## Plasmodium berghei nucleoside diphosphate kinase b, putative (PBANKA_1142400)

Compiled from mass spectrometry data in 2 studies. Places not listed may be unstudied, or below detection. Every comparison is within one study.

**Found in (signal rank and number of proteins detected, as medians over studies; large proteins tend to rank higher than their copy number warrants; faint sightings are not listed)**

- zygotes  rank 77 of 1200 (1 study)
- salivary gland (Anopheles gambiae with Plasmodium berghei)  rank 1700 of 3000 (1 study)

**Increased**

- salivary glands of adult female Anopheles gambiae mosquitoes | Plasmodium berghei infection vs uninfected | quantified only in P. berghei infected (n=3)